mTOR-associated proteins purified from IL-15-stimulated mouse NK cells

Natural killer cells were taken from mice whose endogenous mTOR gene carries a One-Strep tag, expanded in culture, briefly deprived of IL-2 and then stimulated with IL-15 for 15 minutes. mTOR and bound proteins were captured on Strep-Tactin beads from a mild CHAPS lysate, which helps keep mTOR complexes intact, and eluted with biotin. The same procedure on cells from untagged wild-type mice shows which proteins stick to the beads regardless of mTOR. IL-15 is a key NK-cell cytokine that signals through JAK–STAT and PI3K–AKT and is a major activator of mTORC1 in these cells.

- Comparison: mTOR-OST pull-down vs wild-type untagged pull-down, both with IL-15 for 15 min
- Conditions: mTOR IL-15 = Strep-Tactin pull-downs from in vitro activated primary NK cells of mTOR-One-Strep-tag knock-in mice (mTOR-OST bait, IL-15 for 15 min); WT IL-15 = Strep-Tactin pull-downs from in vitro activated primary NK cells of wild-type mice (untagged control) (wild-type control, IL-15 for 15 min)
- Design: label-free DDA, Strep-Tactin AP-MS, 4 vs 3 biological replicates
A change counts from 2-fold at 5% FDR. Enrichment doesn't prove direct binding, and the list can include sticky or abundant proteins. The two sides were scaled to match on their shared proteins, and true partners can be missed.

Of 564 proteins compared, 1 was enriched.

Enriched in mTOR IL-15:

| Gene name | Protein | Fold change | Replicates agreeing |
| --- | --- | --- | --- |
| Mtor | Serine/threonine-protein kinase mTOR | 5300-fold | 4/4 |

Only the mTOR bait itself passes the enrichment threshold in this comparison, by a very wide margin over the untagged control. Its known complex partners may still co-purify at levels too low or too variable to pass the threshold here, so failing to reach significance should not be read as loss of interaction.